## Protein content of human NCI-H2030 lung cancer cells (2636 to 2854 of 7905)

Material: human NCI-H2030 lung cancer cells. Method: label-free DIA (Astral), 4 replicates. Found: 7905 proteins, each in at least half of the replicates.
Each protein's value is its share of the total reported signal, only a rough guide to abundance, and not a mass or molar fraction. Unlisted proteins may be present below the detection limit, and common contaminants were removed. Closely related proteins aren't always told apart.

| rank | gene | accession | protein name | abundance (ppm) | seen in |
| --- | --- | --- | --- | --- | --- |
| 2636 | CUTC | Q9NTM9 | Copper homeostasis protein cutC homolog | 42 | 4/4 |
| 2637 | DNASE2 | O00115 | Deoxyribonuclease-2-alpha | 42 | 4/4 |
| 2638 | LPP | Q93052 | Lipoma-preferred partner | 42 | 4/4 |
| 2639 | TTC4 | O95801 | Tetratricopeptide repeat protein 4 | 42 | 4/4 |
| 2640 | PCID2 | Q5JVF3 | PCI domain-containing protein 2 | 42 | 4/4 |
| 2641 | BNIP1 | Q12981 | Vesicle transport protein SEC20 | 42 | 4/4 |
| 2642 | AAR2 | Q9Y312 | Protein AAR2 homolog | 42 | 4/4 |
| 2643 | TRUB1 | Q8WWH5 | Pseudouridylate synthase TRUB1 | 42 | 4/4 |
| 2644 | NFKB1 | P19838 | Nuclear factor NF-kappa-B p105 subunit | 42 | 4/4 |
| 2645 | OGT | O15294 | UDP-N-acetylglucosamine--peptide N-acetylglucosaminyltransferase 110 kDa subunit | 42 | 4/4 |
| 2646 | RBM26 | Q5T8P6 | RNA-binding protein 26 | 42 | 4/4 |
| 2647 | CENPV | Q7Z7K6 | Centromere protein V | 42 | 4/4 |
| 2648 | YLPM1 | P49750 | YLP motif-containing protein 1 | 42 | 4/4 |
| 2649 | BPHL | Q86WA6 | Serine hydrolase BPHL | 42 | 4/4 |
| 2650 | CMTR1 | Q8N1G2 | Cap-specific mRNA (nucleoside-2'-O-)-methyltransferase 1 | 42 | 4/4 |
| 2651 | ATP6AP1 | Q15904 | V-type proton ATPase subunit S1 | 42 | 4/4 |
| 2652 | DUS3L | Q96G46 | tRNA-dihydrouridine(47) synthase [NAD(P)(+)]-like | 42 | 4/4 |
| 2653 | MRPL13 | Q9BYD1 | Large ribosomal subunit protein uL13m | 42 | 4/4 |
| 2654 | PFDN5 | Q99471 | Prefoldin subunit 5 | 42 | 4/4 |
| 2655 | UBQLN2 | Q9UHD9 | Ubiquilin-2 | 42 | 4/4 |
| 2656 | SRXN1 | Q9BYN0 | Sulfiredoxin-1 | 42 | 4/4 |
| 2657 | ECE1 | P42892 | Endothelin-converting enzyme 1 | 42 | 4/4 |
| 2658 | HSDL1 | Q3SXM5 | Inactive hydroxysteroid dehydrogenase-like protein 1 | 42 | 4/4 |
| 2659 | PYGM | P11217 | Glycogen phosphorylase, muscle form | 41 | 4/4 |
| 2660 | MDP1 | Q86V88 | Magnesium-dependent phosphatase 1 | 41 | 4/4 |
| 2661 | HLA-G | P17693 | HLA class I histocompatibility antigen, alpha chain G | 41 | 3/4 |
| 2662 | SHC1 | P29353 | SHC-transforming protein 1 | 41 | 4/4 |
| 2663 | PAPSS1 | O43252 | Bifunctional 3'-phosphoadenosine 5'-phosphosulfate synthase 1 | 41 | 4/4 |
| 2664 | WFS1 | O76024 | Wolframin | 41 | 4/4 |
| 2665 | BRD4 | O60885 | Bromodomain-containing protein 4 | 41 | 4/4 |
| 2666 | LANCL2 | Q9NS86 | LanC-like protein 2 | 41 | 4/4 |
| 2667 | AFAP1 | Q8N556 | Actin filament-associated protein 1 | 41 | 4/4 |
| 2668 | CNPY3 | Q9BT09 | Protein canopy homolog 3 | 41 | 4/4 |
| 2669 | RING1 | Q06587 | E3 ubiquitin-protein ligase RING1 | 41 | 4/4 |
| 2670 | SMAP1 | Q8IYB5 | Stromal membrane-associated protein 1 | 41 | 4/4 |
| 2671 | GSK3A | P49840 | Glycogen synthase kinase-3 alpha | 41 | 4/4 |
| 2672 | RAB3GAP1 | Q15042 | Rab3 GTPase-activating protein catalytic subunit | 41 | 4/4 |
| 2673 | GNL2 | Q13823 | Nucleolar GTP-binding protein 2 | 41 | 4/4 |
| 2674 | ADD1 | P35611 | Alpha-adducin | 41 | 4/4 |
| 2675 | OAS3 | Q9Y6K5 | 2'-5'-oligoadenylate synthase 3 | 41 | 4/4 |
| 2676 | NCDN | Q9UBB6 | Neurochondrin | 41 | 4/4 |
| 2677 | MAPKAPK5 | Q8IW41 | MAP kinase-activated protein kinase 5 | 41 | 4/4 |
| 2678 | STX7 | O15400 | Syntaxin-7 | 41 | 4/4 |
| 2679 | TCAF1 | Q9Y4C2 | TRPM8 channel-associated factor 1 | 41 | 4/4 |
| 2680 | SPC25 | Q9HBM1 | Kinetochore protein Spc25 | 41 | 4/4 |
| 2681 | IGF2BP2 | Q9Y6M1 | Insulin-like growth factor 2 mRNA-binding protein 2 | 41 | 4/4 |
| 2682 | TBC1D5 | Q92609 | TBC1 domain family member 5 | 41 | 4/4 |
| 2683 | CUTA | O60888 | Protein CutA | 41 | 4/4 |
| 2684 | RAB5A | P20339 | Ras-related protein Rab-5A | 41 | 4/4 |
| 2685 | ARMT1 | Q9H993 | Damage-control phosphatase ARMT1 | 41 | 4/4 |
| 2686 | DNAJB4 | Q9UDY4 | DnaJ homolog subfamily B member 4 | 41 | 4/4 |
| 2687 | TIGAR | Q9NQ88 | Fructose-2,6-bisphosphatase TIGAR | 41 | 4/4 |
| 2688 | PPHLN1 | Q8NEY8 | Periphilin-1 | 41 | 4/4 |
| 2689 | FAM177A1 | Q8N128 | Protein FAM177A1 | 41 | 4/4 |
| 2690 | AGK | Q53H12 | Acylglycerol kinase, mitochondrial | 41 | 4/4 |
| 2691 | DLG1 | Q12959 | Disks large homolog 1 | 41 | 4/4 |
| 2692 | SORBS3 | O60504 | Vinexin | 41 | 4/4 |
| 2693 | MAP2K4 | P45985 | Dual specificity mitogen-activated protein kinase kinase 4 | 41 | 4/4 |
| 2694 | EXOC5 | O00471 | Exocyst complex component 5 | 41 | 4/4 |
| 2695 | GEMIN6 | Q8WXD5 | Gem-associated protein 6 | 41 | 4/4 |
| 2696 | MMTAG2 | Q9BU76 | Multiple myeloma tumor-associated protein 2 | 41 | 4/4 |
| 2697 | THTPA | Q9BU02 | Thiamine-triphosphatase | 41 | 4/4 |
| 2698 | AFG2A | Q8NB90 | ATPase family gene 2 protein homolog A | 41 | 4/4 |
| 2699 | AP2B1 | P63010 | AP-2 complex subunit beta | 41 | 4/4 |
| 2700 | MRPL48 | Q96GC5 | Large ribosomal subunit protein mL48 | 41 | 4/4 |
| 2701 | RBMXL1 | Q96E39 | RNA binding motif protein, X-linked-like-1 | 41 | 4/4 |
| 2702 | MMGT1 | Q8N4V1 | ER membrane protein complex subunit 5 | 41 | 4/4 |
| 2703 | TRIQK | Q629K1 | Triple QxxK/R motif-containing protein | 41 | 4/4 |
| 2704 | SDHAF3 | Q9NRP4 | Succinate dehydrogenase assembly factor 3, mitochondrial | 41 | 4/4 |
| 2705 | ACBD5 | Q5T8D3 | Acyl-CoA-binding domain-containing protein 5 | 41 | 4/4 |
| 2706 | CRYZL1 | O95825 | Quinone oxidoreductase-like protein 1 | 41 | 4/4 |
| 2707 | HECTD1 | Q9ULT8 | E3 ubiquitin-protein ligase HECTD1 | 41 | 4/4 |
| 2708 | IAH1 | Q2TAA2 | Isoamyl acetate-hydrolyzing esterase 1 homolog | 41 | 4/4 |
| 2709 | BROX | Q5VW32 | BRO1 domain-containing protein BROX | 40 | 4/4 |
| 2710 | MDC1 | Q14676 | Mediator of DNA damage checkpoint protein 1 | 40 | 4/4 |
| 2711 | RBM12B | Q8IXT5 | RNA-binding protein 12B | 40 | 4/4 |
| 2712 | COA7 | Q96BR5 | Cytochrome c oxidase assembly factor 7 | 40 | 4/4 |
| 2713 | PEF1 | Q9UBV8 | Peflin | 40 | 4/4 |
| 2714 | LIMS1/LIMS2 | P48059 | LIM and senescent cell antigen-like-containing domain protein 1 | 40 | 4/4 |
| 2715 | PWP2 | Q15269 | Periodic tryptophan protein 2 homolog | 40 | 4/4 |
| 2716 | BCAS2 | O75934 | Pre-mRNA-splicing factor SPF27 | 40 | 4/4 |
| 2717 | SMC6 | Q96SB8 | Structural maintenance of chromosomes protein 6 | 40 | 4/4 |
| 2718 | CHD1L | Q86WJ1 | Chromodomain-helicase-DNA-binding protein 1-like | 40 | 4/4 |
| 2719 | PRIM1 | P49642 | DNA primase small subunit | 40 | 4/4 |
| 2720 | VAC14 | Q08AM6 | Protein VAC14 homolog | 40 | 4/4 |
| 2721 | XDH | P47989 | Xanthine dehydrogenase/oxidase | 40 | 4/4 |
| 2722 | AARSD1 | Q9BTE6 | Alanyl-tRNA editing protein Aarsd1 | 40 | 4/4 |
| 2723 | MAX | P61244 | Protein max | 40 | 4/4 |
| 2724 | MMP14 | P50281 | Matrix metalloproteinase-14 | 40 | 4/4 |
| 2725 | RCN1 | Q15293 | Reticulocalbin-1 | 40 | 4/4 |
| 2726 | CIP2A | Q8TCG1 | Protein CIP2A | 40 | 4/4 |
| 2727 | HMGN5 | P82970 | High mobility group nucleosome-binding domain-containing protein 5 | 40 | 4/4 |
| 2728 | PCF11 | O94913 | Pre-mRNA cleavage complex 2 protein Pcf11 | 40 | 4/4 |
| 2729 | PHLDA1 | Q8WV24 | Pleckstrin homology-like domain family A member 1 | 40 | 4/4 |
| 2730 | NAA25 | Q14CX7 | N-alpha-acetyltransferase 25, NatB auxiliary subunit | 40 | 4/4 |
| 2731 | MRPL58 | Q14197 | Large ribosomal subunit protein mL62 | 40 | 4/4 |
| 2732 | IQGAP3 | Q86VI3 | Ras GTPase-activating-like protein IQGAP3 | 40 | 4/4 |
| 2733 | VPS53 | Q5VIR6 | Vacuolar protein sorting-associated protein 53 homolog | 40 | 4/4 |
| 2734 | STK26 | Q9P289 | Serine/threonine-protein kinase 26 | 40 | 4/4 |
| 2735 | PCYOX1L | Q8NBM8 | Prenylcysteine oxidase 1-like | 40 | 4/4 |
| 2736 | NTMT1 | Q9BV86 | N-terminal Xaa-Pro-Lys N-methyltransferase 1 | 40 | 4/4 |
| 2737 | CTSL | P07711 | Procathepsin L | 40 | 4/4 |
| 2738 | TMED8 | Q6PL24 | Protein TMED8 | 40 | 4/4 |
| 2739 | PPAT | Q06203 | Amidophosphoribosyltransferase | 40 | 4/4 |
| 2740 | NSRP1 | Q9H0G5 | Nuclear speckle splicing regulatory protein 1 | 40 | 4/4 |
| 2741 | TBC1D15 | Q8TC07 | TBC1 domain family member 15 | 40 | 4/4 |
| 2742 | UNG | P13051 | Uracil-DNA glycosylase | 40 | 4/4 |
| 2743 | MAP3K20 | Q9NYL2 | Mitogen-activated protein kinase kinase kinase 20 | 40 | 4/4 |
| 2744 | MIEN1 | Q9BRT3 | Migration and invasion enhancer 1 | 40 | 4/4 |
| 2745 | APOO | Q9BUR5 | MICOS complex subunit MIC26 | 40 | 4/4 |
| 2746 | MIX23 | Q4VC31 | Protein MIX23 | 40 | 4/4 |
| 2747 | MRPL10 | Q7Z7H8 | Large ribosomal subunit protein uL10m | 40 | 4/4 |
| 2748 | FLOT2 | Q14254 | Flotillin-2 | 40 | 4/4 |
| 2749 | PAPOLA | P51003 | Poly(A) polymerase alpha | 40 | 4/4 |
| 2750 | ADPRS | Q9NX46 | ADP-ribosylhydrolase ARH3 | 40 | 4/4 |
| 2751 | PML | P29590 | Protein PML | 39 | 4/4 |
| 2752 | ACO1 | P21399 | Cytoplasmic aconitate hydratase | 39 | 4/4 |
| 2753 | NUDT19 | A8MXV4 | Acyl-coenzyme A diphosphatase NUDT19 | 39 | 4/4 |
| 2754 | ZPR1 | O75312 | Zinc finger protein ZPR1 | 39 | 4/4 |
| 2755 | NUBP1 | P53384 | Cytosolic Fe-S cluster assembly factor NUBP1 | 39 | 4/4 |
| 2756 | MTHFS | P49914 | 5-formyltetrahydrofolate cyclo-ligase | 39 | 4/4 |
| 2757 | SYNE2 | Q8WXH0 | Nesprin-2 | 39 | 4/4 |
| 2758 | SEC23B | Q15437 | Protein transport protein Sec23B | 39 | 4/4 |
| 2759 | PUS7 | Q96PZ0 | Pseudouridylate synthase 7 homolog | 39 | 4/4 |
| 2760 | MLH1 | P40692 | DNA mismatch repair protein Mlh1 | 39 | 4/4 |
| 2761 | RAD21 | O60216 | Double-strand-break repair protein rad21 homolog | 39 | 4/4 |
| 2762 | SPATS2 | Q86XZ4 | Spermatogenesis-associated serine-rich protein 2 | 39 | 4/4 |
| 2763 | IDH3B | O43837 | Isocitrate dehydrogenase [NAD] subunit beta, mitochondrial | 39 | 4/4 |
| 2764 | HSP90AA4P | Q58FG1 | Putative heat shock protein HSP 90-alpha A4 | 39 | 4/4 |
| 2765 | PFDN6 | O15212 | Prefoldin subunit 6 | 39 | 4/4 |
| 2766 | DNAJC3 | Q13217 | DnaJ homolog subfamily C member 3 | 39 | 4/4 |
| 2767 | PHYHIPL | Q96FC7 | Phytanoyl-CoA hydroxylase-interacting protein-like | 39 | 4/4 |
| 2768 | CRIP2 | P52943 | Cysteine-rich protein 2 | 39 | 4/4 |
| 2769 | PEA15 | Q15121 | Astrocytic phosphoprotein PEA-15 | 39 | 4/4 |
| 2770 | ATRAID | Q6UW56 | All-trans retinoic acid-induced differentiation factor | 39 | 4/4 |
| 2771 | SLX9 | Q9NSI2 | Ribosome biogenesis protein SLX9 homolog | 39 | 4/4 |
| 2772 | RELCH | Q9P260 | RAB11-binding protein RELCH | 39 | 4/4 |
| 2773 | CPNE2 | Q96FN4 | Copine-2 | 39 | 4/4 |
| 2774 | GSPT2 | Q8IYD1 | Eukaryotic peptide chain release factor GTP-binding subunit ERF3B | 39 | 4/4 |
| 2775 | NIT1 | Q86X76 | Deaminated glutathione amidase | 39 | 4/4 |
| 2776 | JUND | P17535 | Transcription factor JunD | 39 | 4/4 |
| 2777 | HMGN2 | P05204 | Non-histone chromosomal protein HMG-17 | 39 | 4/4 |
| 2778 | HMMR | O75330 | Hyaluronan mediated motility receptor | 39 | 4/4 |
| 2779 | SKIC3 | Q6PGP7 | Superkiller complex protein 3 | 39 | 4/4 |
| 2780 | POGLUT3 | Q7Z4H8 | Protein O-glucosyltransferase 3 | 39 | 4/4 |
| 2781 | NDUFA3 | O95167 | NADH dehydrogenase [ubiquinone] 1 alpha subcomplex subunit 3 | 39 | 4/4 |
| 2782 | AHCYL2 | Q96HN2 | Adenosylhomocysteinase 3 | 39 | 4/4 |
| 2783 | TELO2 | Q9Y4R8 | Telomere length regulation protein TEL2 homolog | 39 | 4/4 |
| 2784 | THUMPD3 | Q9BV44 | tRNA (guanine(6)-N(2))-methyltransferase THUMP3 | 39 | 4/4 |
| 2785 | PPP1R14B | Q96C90 | Protein phosphatase 1 regulatory subunit 14B | 39 | 4/4 |
| 2786 | VPS33B | Q9H267 | Vacuolar protein sorting-associated protein 33B | 39 | 4/4 |
| 2787 | TMEM41B | Q5BJD5 | Transmembrane protein 41B | 39 | 4/4 |
| 2788 | SF3B5 | Q9BWJ5 | Splicing factor 3B subunit 5 | 39 | 4/4 |
| 2789 | PLK1 | P53350 | Serine/threonine-protein kinase PLK1 | 38 | 4/4 |
| 2790 | RFC1 | P35251 | Replication factor C subunit 1 | 38 | 4/4 |
| 2791 | RFC4 | P35249 | Replication factor C subunit 4 | 38 | 4/4 |
| 2792 | STXBP3 | O00186 | Syntaxin-binding protein 3 | 38 | 4/4 |
| 2793 | DHODH | Q02127 | Dihydroorotate dehydrogenase (quinone), mitochondrial | 38 | 4/4 |
| 2794 | MEMO1 | Q9Y316 | Protein MEMO1 | 38 | 4/4 |
| 2795 | EIF2AK4 | Q9P2K8 | eIF-2-alpha kinase GCN2 | 38 | 4/4 |
| 2796 | FAM114A1 | Q8IWE2 | Protein NOXP20 | 38 | 4/4 |
| 2797 | PSME4 | Q14997 | Proteasome activator complex subunit 4 | 38 | 4/4 |
| 2798 | TBCD | Q9BTW9 | Tubulin-specific chaperone D | 38 | 4/4 |
| 2799 | BIN1 | O00499 | Myc box-dependent-interacting protein 1 | 38 | 4/4 |
| 2800 | CUL4A | Q13619 | Cullin-4A | 38 | 4/4 |
| 2801 | RNF181 | Q9P0P0 | E3 ubiquitin-protein ligase RNF181 | 38 | 4/4 |
| 2802 | TBCC | Q15814 | Tubulin-specific chaperone C | 38 | 4/4 |
| 2803 | MRPS5 | P82675 | Small ribosomal subunit protein uS5m | 38 | 4/4 |
| 2804 | CDK11A/CDK11B | Q9UQ88 | Cyclin-dependent kinase 11A | 38 | 4/4 |
| 2805 | MT-ATP8 | P03928 | ATP synthase F(0) complex subunit 8 | 38 | 4/4 |
| 2806 | UTP6 | Q9NYH9 | U3 small nucleolar RNA-associated protein 6 homolog | 38 | 4/4 |
| 2807 | GLMN | Q92990 | Glomulin | 38 | 4/4 |
| 2808 | CLPTM1L | Q96KA5 | Lipid scramblase CLPTM1L | 38 | 4/4 |
| 2809 | NMI | Q13287 | N-myc-interactor | 38 | 4/4 |
| 2810 | MPG | P29372 | DNA-3-methyladenine glycosylase | 38 | 4/4 |
| 2811 | STK39 | Q9UEW8 | STE20/SPS1-related proline-alanine-rich protein kinase | 38 | 4/4 |
| 2812 | NIF3L1 | Q9GZT8 | NIF3-like protein 1 | 38 | 4/4 |
| 2813 | KIF2C | Q99661 | Kinesin-like protein KIF2C | 38 | 4/4 |
| 2814 | SDCBP | O00560 | Syntenin-1 | 38 | 4/4 |
| 2815 | PDIA5 | Q14554 | Protein disulfide-isomerase A5 | 38 | 4/4 |
| 2816 | MRPS21 | P82921 | Small ribosomal subunit protein bS21m | 38 | 4/4 |
| 2817 | RCOR3 | Q9P2K3 | REST corepressor 3 | 38 | 4/4 |
| 2818 | LRSAM1 | Q6UWE0 | E3 ubiquitin-protein ligase LRSAM1 | 38 | 4/4 |
| 2819 | COPS7A | Q9UBW8 | COP9 signalosome complex subunit 7a | 38 | 4/4 |
| 2820 | GABARAP | O95166 | Gamma-aminobutyric acid receptor-associated protein | 38 | 4/4 |
| 2821 | DHPS | P49366 | Deoxyhypusine synthase | 38 | 4/4 |
| 2822 | AURKA | O14965 | Aurora kinase A | 38 | 4/4 |
| 2823 | ANKMY2 | Q8IV38 | Ankyrin repeat and MYND domain-containing protein 2 | 38 | 4/4 |
| 2824 | GNA11 | P29992 | Guanine nucleotide-binding protein subunit alpha-11 | 38 | 4/4 |
| 2825 | ELOVL1 | Q9BW60 | Very long chain fatty acid elongase 1 | 38 | 4/4 |
| 2826 | PDXDC1 | Q6P996 | Pyridoxal-dependent decarboxylase domain-containing protein 1 | 38 | 4/4 |
| 2827 | STEAP3 | Q658P3 | Metalloreductase STEAP3 | 38 | 4/4 |
| 2828 | PRKAA1 | Q13131 | 5'-AMP-activated protein kinase catalytic subunit alpha-1 | 38 | 4/4 |
| 2829 | COMMD2 | Q86X83 | COMM domain-containing protein 2 | 38 | 4/4 |
| 2830 | CRELD2 | Q6UXH1 | Protein disulfide isomerase CRELD2 | 38 | 4/4 |
| 2831 | BAG5 | Q9UL15 | BAG family molecular chaperone regulator 5 | 38 | 4/4 |
| 2832 | PRKACA | P17612 | cAMP-dependent protein kinase catalytic subunit alpha | 38 | 4/4 |
| 2833 | CYB561D2 | O14569 | Transmembrane reductase CYB561D2 | 38 | 4/4 |
| 2834 | TCF25 | Q9BQ70 | Ribosome quality control complex subunit TCF25 | 38 | 4/4 |
| 2835 | HSPA13 | P48723 | Heat shock 70 kDa protein 13 | 38 | 4/4 |
| 2836 | GLRX5 | Q86SX6 | Glutaredoxin-related protein 5, mitochondrial | 38 | 4/4 |
| 2837 | MBD3 | O95983 | Methyl-CpG-binding domain protein 3 | 38 | 4/4 |
| 2838 | EMC8 | O43402 | ER membrane protein complex subunit 8 | 38 | 4/4 |
| 2839 | EMC4 | Q5J8M3 | ER membrane protein complex subunit 4 | 38 | 4/4 |
| 2840 | PPM1A | P35813 | Protein phosphatase 1A | 38 | 4/4 |
| 2841 | DARS2 | Q6PI48 | Aspartate--tRNA ligase, mitochondrial | 37 | 4/4 |
| 2842 | NTPCR | Q9BSD7 | Cancer-related nucleoside-triphosphatase | 37 | 4/4 |
| 2843 | UBQLN4 | Q9NRR5 | Ubiquilin-4 | 37 | 4/4 |
| 2844 | MAGEA1 | P43355 | Melanoma-associated antigen 1 | 37 | 4/4 |
| 2845 | GALNT7 | Q86SF2 | N-acetylgalactosaminyltransferase 7 | 37 | 4/4 |
| 2846 | ODF2 | Q5BJF6 | Outer dense fiber protein 2 | 37 | 4/4 |
| 2847 | MRPS15 | P82914 | Small ribosomal subunit protein uS15m | 37 | 4/4 |
| 2848 | ABCC2 | Q92887 | ATP-binding cassette sub-family C member 2 | 37 | 4/4 |
| 2849 | WDR75 | Q8IWA0 | WD repeat-containing protein 75 | 37 | 4/4 |
| 2850 | SRBD1 | Q8N5C6 | S1 RNA-binding domain-containing protein 1 | 37 | 4/4 |
| 2851 | PAIP2 | Q9BPZ3 | Polyadenylate-binding protein-interacting protein 2 | 37 | 4/4 |
| 2852 | TP53 | P04637 | Cellular tumor antigen p53 | 37 | 4/4 |
| 2853 | RAB3GAP2 | Q9H2M9 | Rab3 GTPase-activating protein non-catalytic subunit | 37 | 4/4 |
| 2854 | PPIC | P45877 | Peptidyl-prolyl cis-trans isomerase C | 37 | 4/4 |